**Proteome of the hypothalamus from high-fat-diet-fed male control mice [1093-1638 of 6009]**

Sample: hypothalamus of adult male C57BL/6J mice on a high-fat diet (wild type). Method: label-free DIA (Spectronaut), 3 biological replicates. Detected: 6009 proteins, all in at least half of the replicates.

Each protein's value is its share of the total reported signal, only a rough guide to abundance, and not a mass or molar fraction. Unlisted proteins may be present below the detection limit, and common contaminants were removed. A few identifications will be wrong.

gene	protein name	amount (ppm)
Atp6v1d	V-type proton ATPase subunit D	94
Etf1	Eukaryotic peptide chain release factor subunit 1	94
Nampt	Nicotinamide phosphoribosyltransferase	94
Cst3	Cystatin-C	94
Itsn1	Intersectin-1	94
Psmd8	26S proteasome non-ATPase regulatory subunit 8	93
Hsdl2	Hydroxysteroid dehydrogenase-like protein 2	93
Hid1	Protein HID1	93
Ubqln1	Ubiquilin-1	93
Slc7a14	Solute carrier family 7 member 14	93
Dlat	Dihydrolipoyllysine-residue acetyltransferase component of pyruvate dehydrogenase complex, mitochondrial	93
Pa2g4	Proliferation-associated protein 2G4	93
Igsf8	Isoform of Q8R366, Immunoglobulin superfamily member 8	93
Bcat1	Isoform of P24288, Branched-chain-amino-acid aminotransferase	93
Rab8b	Ras-related protein Rab-8B	93
Calu	Calumenin	93
Kif21a	Kinesin-like protein KIF21A	93
Fhl1	Isoform of P97447, Four and a half LIM domains protein 1	92
Dnajc6	Auxilin	92
Ppp2r5e	Serine/threonine-protein phosphatase 2A 56 kDa regulatory subunit epsilon isoform	92
Pgm2l1	Glucose 1,6-bisphosphate synthase	92
Eef1a2	Elongation factor 1-alpha 2	92
Anxa7	Annexin A7	92
Vps51	Vacuolar protein sorting-associated protein 51 homolog	92
Cd9	CD9 antigen	91
Cda	Cytidine deaminase	91
Flot2	Flotillin-2	91
G3bp1	Ras GTPase-activating protein-binding protein 1	91
Myo1d	Unconventional myosin-Id	91
Erlin2	Erlin-2	91
Abi2	Abl interactor 2	91
Sh3gl2	Endophilin-A1	91
Nap1l5	Nucleosome assembly protein 1-like 5	91
Ptprd	Receptor-type tyrosine-protein phosphatase delta	91
Myl6	Myosin light polypeptide 6	90
Hm13	Signal peptide peptidase	90
Ide	Isoform of Q9JHR7, Insulin-degrading enzyme	90
Srgap2	SLIT-ROBO Rho GTPase-activating protein 2	90
Mecp2	Methyl-CpG-binding protein 2	90
Afg3l2	Mitochondrial inner membrane m-AAA protease component AFG3L2	89
Ctsa	Lysosomal protective protein	89
Rida	2-iminobutanoate/2-iminopropanoate deaminase	89
Myo6	Isoform of Q64331, Unconventional myosin-6	89
Acyp2	Acylphosphatase-2	89
Ak2	Adenylate kinase 2, mitochondrial	89
Ampd2	AMP deaminase 2	89
Csdc2	Cold shock domain-containing protein C2	88
Ctnna1	Catenin alpha-1	88
Penk	Proenkephalin-A	88
Cops2	COP9 signalosome complex subunit 2	88
Psmc2	26S proteasome regulatory subunit 7	87
Syngr3	Synaptogyrin-3	87
Atad1	Outer mitochondrial transmembrane helix translocase	87
Tmem11	Transmembrane protein 11, mitochondrial	87
Necab2	N-terminal EF-hand calcium-binding protein 2	87
Hapln1	Hyaluronan and proteoglycan link protein 1	87
Crkl	Crk-like protein	87
Folh1	Glutamate carboxypeptidase 2	87
Pfdn1	Prefoldin subunit 1	87
Nlgn3	Neuroligin-3	87
Uso1	General vesicular transport factor p115	86
Dcaf7	DDB1- and CUL4-associated factor 7	86
Sez6l2	Seizure 6-like protein 2	86
Macroh2a2	Core histone macro-H2A.2	86
Lamp5	Lysosome-associated membrane glycoprotein 5	86
Ccdc177	Coiled-coil domain-containing protein 177	86
Rps12	Small ribosomal subunit protein eS12	86
Rab5c	Ras-related protein Rab-5C	86
Gaa	Lysosomal alpha-glucosidase	86
Nudcd3	NudC domain-containing protein 3	86
Tfg	PB1 domain-containing protein	85
Prkcsh	Glucosidase 2 subunit beta	85
Psma2	Proteasome subunit alpha type-2	85
Eif4e	Eukaryotic translation initiation factor 4E	85
Clip2	CAP-Gly domain-containing linker protein 2	85
Apc	Isoform of Q61315, Adenomatosis polyposis coli	85
Fgb	Fibrinogen beta chain	85
Blmh	Bleomycin hydrolase	85
Dctn6	Dynactin subunit 6	85
Rpn2	Dolichyl-diphosphooligosaccharide--protein glycosyltransferase subunit 2	85
Cenpv	Centromere protein V	84
Cmbl	Carboxymethylenebutenolidase homolog	84
Elavl1	ELAV-like protein 1	84
Scn2a	Sodium channel protein type 2 subunit alpha	84
Wipi2	WD repeat domain phosphoinositide-interacting protein 2	84
Ndufb2	NADH dehydrogenase [ubiquinone] 1 beta subcomplex subunit 2, mitochondrial	84
Mtnd1	NADH-ubiquinone oxidoreductase chain 1	84
Pfn1	Profilin-1	83
Pacs2	Phosphofurin acidic cluster sorting protein 2	83
Eif4g1	Isoform of Q6NZJ6, Eukaryotic translation initiation factor 4 gamma 1	83
Aarsd1	Alanyl-tRNA editing protein Aarsd1	83
Exoc4	Exocyst complex component 4	83
Map6d1	MAP6 domain-containing protein 1	83
Abhd10	Palmitoyl-protein thioesterase ABHD10, mitochondrial	82
Serpina1b	Alpha-1-antitrypsin 1-2	82
Sec23a	Protein transport protein Sec23A	82
Wnk2	Isoform of Q3UH66, Non-specific serine/threonine protein kinase	82
Stk38l	Serine/threonine-protein kinase 38-like	82
Rap1gap2	Rap1 GTPase-activating protein 2	82
Hcn2	Potassium/sodium hyperpolarization-activated cyclic nucleotide-gated channel 2	82
Cntfr	Ciliary neurotrophic factor receptor subunit alpha	81
Sec31a	Protein transport protein Sec31A	81
Acad9	Complex I assembly factor ACAD9, mitochondrial	81
Psd3	PH and SEC7 domain-containing protein 3	81
Copb1	Coatomer subunit beta	81
Cask	Peripheral plasma membrane protein CASK	81
Trh	Pro-thyrotropin-releasing hormone	81
Fgf12	Fibroblast growth factor 12	81
Acaa1a	3-ketoacyl-CoA thiolase A, peroxisomal	80
Wdr54	WD repeat-containing protein 54	80
Lclat1	Lysocardiolipin acyltransferase 1	80
Snta1	Alpha-1-syntrophin	80
Acadsb	Short/branched chain specific acyl-CoA dehydrogenase, mitochondrial	80
Ttc1	Tetratricopeptide repeat protein 1	80
Clic4	Chloride intracellular channel protein 4	80
Hibadh	3-hydroxyisobutyrate dehydrogenase, mitochondrial	80
Sdhd	Succinate dehydrogenase [ubiquinone] cytochrome b small subunit, mitochondrial	79
Plxna1	Plexin-A1	79
Wdr47	WD repeat-containing protein 47	79
Wasf1	Actin-binding protein WASF1	79
Klc1	Isoform of O88447, Kinesin light chain	79
Slc2a13	Proton myo-inositol cotransporter	79
Sec22b	Vesicle-trafficking protein SEC22b	79
Ppfia3	Liprin-alpha-3	79
Coq9	Ubiquinone biosynthesis protein COQ9, mitochondrial	79
Mtor	Serine/threonine-protein kinase mTOR	79
Fah	Fumarylacetoacetase	79
Agrn	Isoform of A2ASQ1, Agrin	79
Gatd1	Glutamine amidotransferase-like class 1 domain-containing protein 1	79
Igsf21	Immunoglobulin superfamily member 21	79
Nfu1	NFU1 iron-sulfur cluster scaffold homolog, mitochondrial	79
Septin9	Septin-9	79
Tars1	Threonine--tRNA ligase 1, cytoplasmic	79
Zc2hc1a	Zinc finger C2HC domain-containing protein 1A	78
Eif4g2	Eukaryotic translation initiation factor 4 gamma 2	78
Ipo4	Importin-4	78
Arfgef3	Brefeldin A-inhibited guanine nucleotide-exchange protein 3	78
Prkcg	Protein kinase C gamma type	78
Farsa	Phenylalanine--tRNA ligase alpha subunit	78
Ptpn5	Tyrosine-protein phosphatase non-receptor type 5	78
Opa3	Optic atrophy 3 protein homolog	78
Plin3	Perilipin-3	78
Adap1	ArfGAP with dual PH domains 1	78
Lrp1	Prolow-density lipoprotein receptor-related protein 1	78
Avp	Vasopressin-neurophysin 2-copeptin	78
Rpl34	Large ribosomal subunit protein eL34	78
Crat	Carnitine O-acetyltransferase	78
Vps25	Vacuolar protein-sorting-associated protein 25	78
Rpl5	Large ribosomal subunit protein uL18	77
AW551984	Expressed sequence AW551984	77
Rpl37a	Large ribosomal subunit protein eL43	77
Echdc1	Ethylmalonyl-CoA decarboxylase	77
Cit	Citron Rho-interacting kinase	77
Lgi3	Leucine-rich repeat LGI family member 3	77
Psma4	Proteasome subunit alpha type-4	77
Cpe	Carboxypeptidase E	77
Smap2	Stromal membrane-associated protein 2	77
Gm21992	Gm21992 readthrough, Predicted gene 21992	77
Nckap1	Nck-associated protein 1	77
Aadac	Arylacetamide deacetylase	77
Tmed10	Transmembrane emp24 domain-containing protein 10	77
Flna	Filamin-A	77
Ptpdc1	Protein tyrosine phosphatase domain-containing protein 1	77
Dbt	Lipoamide acyltransferase component of branched-chain alpha-keto acid dehydrogenase complex, mitochondrial	76
Aldh1a1	Aldehyde dehydrogenase 1A1	76
Atox1	Copper transport protein ATOX1	76
Mtpn	Myotrophin	76
Ptma	Prothymosin alpha	76
Lrpprc	Leucine-rich PPR motif-containing protein, mitochondrial	76
Lamtor1	Ragulator complex protein LAMTOR1	76
Tnik	Isoform of P83510, Tnik protein	76
Ilk	Scaffold protein ILK	76
Ahsa1	Activator of 90 kDa heat shock protein ATPase homolog 1	76
Pi4ka	Phosphatidylinositol 4-kinase alpha	76
Hnrnpdl	Isoform of Q9Z130, Heterogeneous nuclear ribonucleoprotein D-like	76
Slc4a1	Band 3 anion transport protein	76
Chp1	Calcineurin B homologous protein 1	76
Actr1b	Beta-centractin	75
Psmd4	26S proteasome non-ATPase regulatory subunit 4	75
Tmem30a	Cell cycle control protein 50A	75
S100a1	Isoform of P56565, Protein S100	75
Gfpt1	Glutamine--fructose-6-phosphate aminotransferase [isomerizing] 1	75
Rps29	Small ribosomal subunit protein uS14	75
Eif2s3x	Eukaryotic translation initiation factor 2 subunit 3, X-linked	75
Rpl35	Large ribosomal subunit protein uL29	75
Ncan	Neurocan core protein	75
Eif4h	Eukaryotic translation initiation factor 4H	75
Ppib	Peptidyl-prolyl cis-trans isomerase B	74
S100a13	Protein S100-A13	74
As3mt	Arsenite methyltransferase	74
Capzb	F-actin-capping protein subunit beta	74
Sdr39u1	Epimerase family protein SDR39U1	74
Gnaq	Guanine nucleotide-binding protein G(q) subunit alpha	74
Ivd	Isovaleryl-CoA dehydrogenase, mitochondrial	74
Psmd9	26S proteasome non-ATPase regulatory subunit 9	74
Numbl	Numb-like protein	74
Slc30a9	Proton-coupled zinc antiporter SLC30A9, mitochondrial	74
Dgkb	Diacylglycerol kinase beta	74
Gabarapl2	Gamma-aminobutyric acid receptor-associated protein-like 2	74
Nova1	RNA-binding protein Nova-1	74
Kcnma1	Calcium-activated potassium channel subunit alpha-1	73
Gdpd1	Lysophospholipase D GDPD1	73
Mfn2	Mitofusin-2	73
Wbp2	WW domain-binding protein 2	73
Bpnt1	Isoform of Q9Z0S1, 3'(2'),5'-bisphosphate nucleotidase 1	73
Eif3b	Eukaryotic translation initiation factor 3 subunit B	73
Lancl2	LanC-like protein 2	73
Mrpl37	Large ribosomal subunit protein mL37	73
Aldh9a1	4-trimethylaminobutyraldehyde dehydrogenase	73
Agap3	Arf-GAP with GTPase, ANK repeat and PH domain-containing protein 3	73
Csnk2b	Casein kinase II subunit beta	73
Selenoi	Ethanolaminephosphotransferase 1	73
Clmn	Calmin	72
Arhgap23	Rho GTPase-activating protein 23	72
Clip1	Isoform of Q922J3, CAP-Gly domain-containing linker protein 1	72
Armc1	Armadillo repeat-containing protein 1	72
Asns	Asparagine synthetase [glutamine-hydrolyzing]	72
Sh3bgrl2	SH3 domain-binding glutamic acid-rich-like protein 2	72
Calb2	Calretinin	72
Mgll	Monoglyceride lipase	72
Coro2b	Coronin-2B	72
Fkbp4	Peptidyl-prolyl cis-trans isomerase FKBP4	72
Fis1	Mitochondrial fission 1 protein	72
Esd	S-formylglutathione hydrolase	72
Hadh	Hydroxyacyl-coenzyme A dehydrogenase, mitochondrial	72
Bphl	Serine hydrolase BPHL	72
Camk1	Calcium/calmodulin-dependent protein kinase type 1	72
Ces1d	Carboxylesterase 1D	72
Me3	NADP-dependent malic enzyme, mitochondrial	72
Fkbp3	Peptidyl-prolyl cis-trans isomerase FKBP3	72
Eps15l1	Epidermal growth factor receptor substrate 15-like 1	72
Fubp1	Isoform of Q91WJ8, Far upstream element-binding protein 1	72
Ubxn6	UBX domain-containing protein 6	72
Pip4k2c	Phosphatidylinositol 5-phosphate 4-kinase type-2 gamma	71
Fgf1	Fibroblast growth factor 1	71
Slc9a6	Isoform of A1L3P4, Solute carrier family 9 (sodium/hydrogen exchanger), member 6	71
Rbm14	RNA-binding protein 14	71
Psmd13	26S proteasome non-ATPase regulatory subunit 13	71
Ruvbl1	RuvB-like 1	71
Gfer	FAD-linked sulfhydryl oxidase ALR	71
Abracl	Costars family protein ABRACL	71
Map7d2	MAP7 domain-containing protein 2	71
Copg1	Coatomer subunit gamma-1	71
Rab9b	Ras-related protein Rab-9B	70
Blvrb	Flavin reductase (NADPH)	70
Gpc1	Glypican-1	70
Cep170	Centrosomal protein of 170 kDa	70
Fundc2	FUN14 domain-containing protein 2	70
Timm10b	Mitochondrial import inner membrane translocase subunit Tim10 B	70
Mmgt1	ER membrane protein complex subunit 5	70
Sec23b	Protein transport protein Sec23B	70
Prpf8	Pre-mRNA-processing-splicing factor 8	70
Pef1	Peflin	70
Enoph1	Enolase-phosphatase E1	70
Stam	Signal transducing adapter molecule 1	70
Arl8a	ADP-ribosylation factor-like protein 8A	70
Trappc3	Trafficking protein particle complex subunit 3	70
Fam241b	Protein FAM241B	70
Sh3bgrl	Adapter Sh3bgrl	70
Cntn2	Contactin-2	70
Atp1a3	Sodium/potassium-transporting ATPase subunit alpha-3	70
Pdpk1	3-phosphoinositide-dependent protein kinase 1	70
Mff	Mitochondrial fission factor	70
Aldh1b1	Aldehyde dehydrogenase X, mitochondrial	69
Ctnna2	Catenin alpha-2	69
Relch	Isoform of Q148V7, RAB11-binding protein RELCH	69
Rangap1	Ran GTPase-activating protein 1	69
Bclaf1	Isoform of Q8K019, Bcl-2-associated transcription factor 1	69
Macf1	Microtubule-actin cross-linking factor 1, isoforms 1/2/3/4	69
Myg1	MYG1 exonuclease	69
Pgls	6-phosphogluconolactonase	69
Ncam2	Neural cell adhesion molecule 2	69
Pcnp	PEST proteolytic signal-containing nuclear protein	69
Nfs1	Cysteine desulfurase	69
Rab27b	Ras-related protein Rab-27B	69
Pnck	Calcium/calmodulin-dependent protein kinase type 1B	69
Cspg4	Chondroitin sulfate proteoglycan 4	69
Nrxn2	Neurexin-2	69
Eif3l	Eukaryotic translation initiation factor 3 subunit L	69
Abcd3	ATP-binding cassette sub-family D member 3	69
Slc25a23	Mitochondrial adenyl nucleotide antiporter SLC25A23	68
Eprs1	Bifunctional glutamate/proline--tRNA ligase	68
Agpat3	1-acyl-sn-glycerol-3-phosphate acyltransferase gamma	68
Trim28	Transcription intermediary factor 1-beta	68
Bag6	Large proline-rich protein BAG6	68
Me2	NAD-dependent malic enzyme, mitochondrial	68
Bola1	BolA-like protein 1	68
Mmut	Methylmalonyl-CoA mutase, mitochondrial	68
Gal	Galanin peptides	68
Ap3d1	AP-3 complex subunit delta-1	68
Txndc12	Thioredoxin domain-containing protein 12	68
Ptges2	Prostaglandin E synthase 2	68
Diras2	GTP-binding protein Di-Ras2	68
Tmx3	Protein disulfide-isomerase TMX3	68
Aldh7a1	Alpha-aminoadipic semialdehyde dehydrogenase	68
Vwa8	von Willebrand factor A domain-containing protein 8	68
Itgav	Integrin alpha-V	68
Arf6	ADP-ribosylation factor 6	68
Mecr	Enoyl-[acyl-carrier-protein] reductase, mitochondrial	68
Pcyox1	Prenylcysteine oxidase 1	68
Txnrd1	Thioredoxin reductase 1, cytoplasmic	68
Smyd5	Protein-lysine N-trimethyltransferase SMYD5	68
Lypla1	Acyl-protein thioesterase 1	68
Jpt1	Jupiter microtubule associated homolog 1	67
Xpo7	Exportin-7	67
Nudt9	ADP-ribose pyrophosphatase, mitochondrial	67
Glt1d1	Glycosyltransferase 1 domain-containing protein 1	67
Trappc9	Trafficking protein particle complex subunit 9	67
Fam210a	Protein FAM210A	67
Ykt6	Synaptobrevin homolog YKT6	67
Ccdc136	Coiled-coil domain-containing protein 136	67
Hsd17b4	Peroxisomal multifunctional enzyme type 2	67
Pls1	Plastin-1	67
Rpl36	Large ribosomal subunit protein eL36	67
Stam2	Signal transducing adapter molecule 2	67
Mccc2	Methylcrotonoyl-CoA carboxylase beta chain, mitochondrial	67
Lcmt1	Isoform of A0A0U1RNF2, Leucine carboxyl methyltransferase 1	67
Cops5	COP9 signalosome complex subunit 5	67
Dync1i1	Cytoplasmic dynein 1 intermediate chain 1	67
Prkra	Interferon-inducible double-stranded RNA-dependent protein kinase activator A	67
Map7d1	MAP7 domain-containing protein 1	66
Ighm	Immunoglobulin heavy constant mu	66
Anp32a	Acidic leucine-rich nuclear phosphoprotein 32 family member A	66
Hsd17b13	17-beta-hydroxysteroid dehydrogenase 13	66
Ppp1ca	Serine/threonine-protein phosphatase PP1-alpha catalytic subunit	66
Rtcb	RNA-splicing ligase RtcB homolog	66
Gabbr2	Gamma-aminobutyric acid type B receptor subunit 2	66
Uck1	Uridine-cytidine kinase 1	66
Alg2	Alpha-1,3/1,6-mannosyltransferase ALG2	66
Ank3	Isoform of G5E8K5, Ankyrin-3	66
Cacna2d2	Voltage-dependent calcium channel subunit alpha-2/delta-2	66
Farsb	Phenylalanine--tRNA ligase beta subunit	66
Syngap1	Isoform of F6SEU4, Ras/Rap GTPase-activating protein SynGAP	66
S1pr1	Sphingosine 1-phosphate receptor 1	66
Gak	Cyclin-G-associated kinase	66
Ethe1	Persulfide dioxygenase ETHE1, mitochondrial	65
Rps7	Small ribosomal subunit protein eS7	65
Thrap3	Thyroid hormone receptor-associated protein 3	65
Nol3	Nucleolar protein 3	65
Alyref	THO complex subunit 4	65
Scn1b	Sodium channel regulatory subunit beta-1	65
Ca1	Carbonic anhydrase 1	65
Gga1	ADP-ribosylation factor-binding protein GGA1	65
Clasp2	CLIP-associating protein 2	65
Tsn	Translin	65
Pspc1	Paraspeckle component 1	65
Tprg1l	Tumor protein p63-regulated gene 1-like protein	65
Smap1	Stromal membrane-associated protein 1	65
Efnb3	Ephrin-B3	65
Eipr1	EARP and GARP complex-interacting protein 1	65
Hibch	3-hydroxyisobutyryl-CoA hydrolase, mitochondrial	65
Vps26b	Vacuolar protein sorting-associated protein 26B	65
Timm29	Mitochondrial import inner membrane translocase subunit Tim29	65
Apoc1	Apolipoprotein C-I	65
Acot1	Acyl-coenzyme A thioesterase 1	65
Arl3	ADP-ribosylation factor-like protein 3	65
Tbcc	Tubulin-specific chaperone C	65
Agpat5	1-acyl-sn-glycerol-3-phosphate acyltransferase epsilon	64
Eci2	Enoyl-CoA delta isomerase 2	64
Ggact	Gamma-glutamylaminecyclotransferase	64
Sorbs1	Isoform of Q62417, Sorbin and SH3 domain-containing protein 1	64
Src	Proto-oncogene tyrosine-protein kinase Src	64
Ube3c	Ubiquitin-protein ligase E3C	64
Bpgm	Bisphosphoglycerate mutase	64
Pfdn6	Prefoldin subunit 6	64
C2cd4c	C2 calcium-dependent domain-containing protein 4C	64
Ranbp3	Ran-binding protein 3	64
Nipsnap3b	Protein NipSnap homolog 3B	64
U2af2	Splicing factor U2AF 65 kDa subunit	64
Gprin1	G protein-regulated inducer of neurite outgrowth 1	64
Ramac	RNA guanine-N7 methyltransferase activating subunit	64
Mpp2	MAGUK p55 subfamily member 2	64
Gnas	Guanine nucleotide-binding protein G(s) subunit alpha isoforms short	64
Ocrl	Inositol polyphosphate 5-phosphatase OCRL	64
Ralb	Ras-related protein Ral-B	63
Copa	Coatomer subunit alpha	63
Cep170b	Centrosomal protein of 170 kDa protein B	63
Dlg4	Disks large homolog 4	63
Chmp7	Charged multivesicular body protein 7	63
Hdac11	Histone deacetylase 11	63
Pak3	Serine/threonine-protein kinase PAK 3	63
Gorasp2	Golgi reassembly-stacking protein 2	63
Ugt3a2	UDP-glucuronosyltransferase 3A2	63
Dhrs1	Dehydrogenase/reductase SDR family member 1	63
Ntrk2	BDNF/NT-3 growth factors receptor	63
Camkk1	Calcium/calmodulin-dependent protein kinase kinase 1	63
Chl1	Neural cell adhesion molecule L1-like protein	63
Adgrl1	Isoform of Q80TR1, Adhesion G protein-coupled receptor L1	63
Kpna4	Importin subunit alpha-3	63
Fam169a	Soluble lamin-associated protein of 75 kDa	63
Akr1c6	Estradiol 17 beta-dehydrogenase 5	62
Ap3m1	AP-3 complex subunit mu-1	62
Vta1	Vacuolar protein sorting-associated protein VTA1 homolog	62
Snu13	NHP2-like protein 1	62
Kif3b	Kinesin-like protein KIF3B	62
Slc30a1	Proton-coupled zinc antiporter SLC30A1	62
Tpp2	Tripeptidyl-peptidase 2	62
Hnrnpm	Heterogeneous nuclear ribonucleoprotein M	62
Tmem65	Transmembrane protein 65	62
Psmb3	Proteasome subunit beta type-3	62
Coasy	Bifunctional coenzyme A synthase	62
Lonp1	Lon protease homolog, mitochondrial	62
Rps23	Small ribosomal subunit protein uS12	62
Slc25a46	Mitochondrial outer membrane protein SLC25A46	62
Rps3	Small ribosomal subunit protein uS3	62
Cbarp	Voltage-dependent calcium channel beta subunit-associated regulatory protein	62
Wdr48	WD repeat-containing protein 48	62
Adsl	Adenylosuccinate lyase	62
Prxl2a	Peroxiredoxin-like 2A	61
Txndc5	Thioredoxin domain-containing protein 5	61
Mpi	Mannose-6-phosphate isomerase	61
Snx2	Sorting nexin-2	61
Nono	Non-POU domain-containing octamer-binding protein	61
Bsg	Basigin	61
Btf3l4	Transcription factor BTF3 homolog 4	61
Rpl38	Large ribosomal subunit protein eL38	61
Sdhc	Succinate dehydrogenase cytochrome b560 subunit, mitochondrial	61
Dclk2	Serine/threonine-protein kinase DCLK2	61
Rad23b	UV excision repair protein RAD23 homolog B	61
Pak2	Serine/threonine-protein kinase PAK 2	61
Myo5a	Unconventional myosin-Va	61
Bad	Bcl2-associated agonist of cell death	60
Stx6	Syntaxin-6	60
Map1a	Microtubule-associated protein 1A	60
Slc16a1	Monocarboxylate transporter 1	60
Eif3g	Eukaryotic translation initiation factor 3 subunit G	60
C2cd2l	Phospholipid transfer protein C2CD2L	60
Hnrnpll	Heterogeneous nuclear ribonucleoprotein L-like	60
Twf1	Twinfilin-1	60
Rbm39	RNA-binding protein 39	60
Gng13	Guanine nucleotide-binding protein G(I)/G(S)/G(O) subunit gamma-13	60
Cox7a2l	Cytochrome c oxidase subunit 7A2-like, mitochondrial	60
Cops8	COP9 signalosome complex subunit 8	60
Hnrnpu	Heterogeneous nuclear ribonucleoprotein U	60
Homer1	Homer protein homolog 1	60
Gga3	ADP-ribosylation factor-binding protein GGA3	60
Ehd1	EH domain-containing protein 1	60
Snrnp70	U1 small nuclear ribonucleoprotein 70 kDa	59
Urah	5-hydroxyisourate hydrolase	59
Pigs	GPI-anchor transamidase component PIGS	59
Sptbn2	Spectrin beta chain	59
Rab3gap2	Rab3 GTPase-activating protein non-catalytic subunit	59
Tmem9b	Transmembrane protein 9B	59
Rpl27	Large ribosomal subunit protein eL27	59
Acot4	Peroxisomal succinyl-coenzyme A thioesterase	59
Tpd52	Isoform of Q62393, Tumor protein D52	59
Grm1	Metabotropic glutamate receptor 1	59
Myh14	Myosin-14	59
Hspg2	Isoform of Q05793, Basement membrane-specific heparan sulfate proteoglycan core protein	59
Adam22	Disintegrin and metalloproteinase domain-containing protein 22	59
Txnrd2	Isoform of Q9JLT4, Thioredoxin-disulfide reductase	58
Slc27a5	Long-chain fatty acid transport protein 5	58
Ubl4a	Ubiquitin-like protein 4A	58
Hsd17b12	Very-long-chain 3-oxoacyl-CoA reductase	58
Praf2	PRA1 family protein 2	58
Epn1	Epsin-1	58
Rabif	Guanine nucleotide exchange factor MSS4	58
Isca2	Iron-sulfur cluster assembly 2 homolog, mitochondrial	58
Nptx1	Neuronal pentraxin-1	58
Mapre1	Microtubule-associated protein RP/EB family member 1	58
Stub1	E3 ubiquitin-protein ligase CHIP	58
Kcnj10	ATP-sensitive inward rectifier potassium channel 10	58
Tpm4	Tropomyosin alpha-4 chain	58
Caskin1	Caskin-1	58
Abcb7	Iron-sulfur clusters transporter ABCB7, mitochondrial	57
Hdgfl2	Hepatoma-derived growth factor-related protein 2	57
Cavin1	Caveolae-associated protein 1	57
Lin7b	Protein lin-7 homolog B	57
St13	Hsc70-interacting protein	57
Pianp	PILR alpha-associated neural protein	57
Tmpo	Lamina-associated polypeptide 2, isoforms beta/delta/epsilon/gamma	57
Actn1	Isoform of Q7TPR4, Alpha-actinin cytoskeletal isoform	57
Klhl41	Kelch-like protein 41	57
Plpp3	Phospholipid phosphatase 3	57
Inpp1	Inositol polyphosphate 1-phosphatase	57
Slc25a31	ADP/ATP translocase 4	57
Cat	Catalase	57
Aldh3b1	Aldehyde dehydrogenase family 3 member B1	57
App	Amyloid-beta precursor protein	57
Pcsk1	Neuroendocrine convertase 1	57
Sgtb	Small glutamine-rich tetratricopeptide repeat-containing protein beta	57
Vwa5a	von Willebrand factor A domain-containing protein 5A	57
Mcu	Calcium uniporter protein, mitochondrial	57
Dmd	Dystrophin	57
Pmpca	Mitochondrial-processing peptidase subunit alpha	57
Exoc1	Exocyst complex component 1	56
Dchs1	Protocadherin-16	56
Clint1	Isoform of Q99KN9, Clathrin interactor 1	56
Fn3k	Fructosamine-3-kinase	56
Rap2a	Ras-related protein Rap-2a	56
Tcp11l1	T-complex protein 11-like protein 1	56
Cntnap1	Contactin-associated protein 1	56
Dnajb2	DnaJ homolog subfamily B member 2	56
Lcp1	Plastin-2	56
Camsap3	Calmodulin-regulated spectrin-associated protein 3	56
Psmb7	Proteasome subunit beta type-7	56
Banf1	Barrier-to-autointegration factor	56
Stk32c	Serine/threonine-protein kinase 32C	56
Ggt7	Glutathione hydrolase 7	56
Tubg1	Tubulin gamma-1 chain	56
Mtatp8	ATP synthase F(0) complex subunit 8	56
Sqstm1	Sequestosome-1	56
Klc2	Isoform of O88448, Kinesin light chain	55
Coro1c	Coronin-1C	55
Gprc5b	G-protein coupled receptor family C group 5 member B	55
Adissp	Adipose-secreted signaling protein	55
Nipsnap1	Protein NipSnap homolog 1	55
Hpca	Isoform of P84075, Neuron-specific calcium-binding protein hippocalcin	55
Phactr1	Phosphatase and actin regulator 1	55
Ufd1	Ubiquitin recognition factor in ER-associated degradation protein 1	55
Cartpt	Cocaine- and amphetamine-regulated transcript protein	55
Cfap36	Cilia- and flagella-associated protein 36	55
Entpd2	Ectonucleoside triphosphate diphosphohydrolase 2	55
Dnaja2	DnaJ homolog subfamily A member 2	55
Mink1	Misshapen-like kinase 1	55
Mettl26	Methyltransferase-like 26	55
Slc7a5	Large neutral amino acids transporter small subunit 1	55
Trim3	Tripartite motif-containing protein 3	55
Eif2s1	Eukaryotic translation initiation factor 2 subunit 1	55
Magi1	Isoform of Q6RHR9, Membrane-associated guanylate kinase, WW and PDZ domain-containing protein 1	55
Wasl	Actin nucleation-promoting factor WASL	55
Ttll12	Tubulin--tyrosine ligase-like protein 12	55
Doc2a	Double C2-like domain-containing protein alpha	55
Slc8a2	Sodium/calcium exchanger 2	55
Lactb2	Endoribonuclease LACTB2	55
Thyn1	Thymocyte nuclear protein 1	55
Acot11	Acyl-coenzyme A thioesterase 11	55
Dock10	Dedicator of cytokinesis protein 10	55
Appl1	DCC-interacting protein 13-alpha	55
Lsm12	Protein LSM12	55
Gclc	Glutamate--cysteine ligase catalytic subunit	54
Tbca	Tubulin-specific chaperone A	54
Cul4b	Cullin-4B	54
Nit2	Omega-amidase NIT2	54
Atpaf1	ATP synthase mitochondrial F1 complex assembly factor 1	54
Psma1	Proteasome subunit alpha type-1	54
Rnf14	E3 ubiquitin-protein ligase RNF14	54
Agl	4-alpha-glucanotransferase	54
Psmd3	26S proteasome non-ATPase regulatory subunit 3	54
Lsm8	U6 snRNA-associated Sm-like protein LSm8	54
Srr	Serine racemase	54
Kcnd3	A-type voltage-gated potassium channel KCND3	54
Vps28	Vacuolar protein sorting-associated protein 28 homolog	54
Faf2	FAS-associated factor 2	54
Stab1	Stabilin-1	54
Sult2a8	Sulfotransferase 2A8	54